**Probable acyl-CoA dehydrogenase (PA0508), Pseudomonas aeruginosa [Q9I610]**

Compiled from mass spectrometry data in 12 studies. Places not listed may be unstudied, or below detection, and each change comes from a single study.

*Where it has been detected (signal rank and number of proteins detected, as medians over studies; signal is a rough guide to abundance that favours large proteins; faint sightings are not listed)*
• cultured cells (Pseudomonas aeruginosa with Pseudomonas phage WCHPA-P1)  rank 400 of 3400 (1 study)
• cultured cells (Pseudomonas aeruginosa with Pseudomonas phage phiKZ)  rank 700 of 3000 (2 studies, 650 to 760)
• cultured cells  rank 840 of 2800 (9 studies, middle half 800 to 1000)
• intracellular in epithelial cells (Pseudomonas aeruginosa with Homo sapiens)  rank 1400 of 4200 (1 study)

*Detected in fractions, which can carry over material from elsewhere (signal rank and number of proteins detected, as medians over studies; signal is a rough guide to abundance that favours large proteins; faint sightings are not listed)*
• cultured cells, culture medium  rank 110 of 440 (1 study)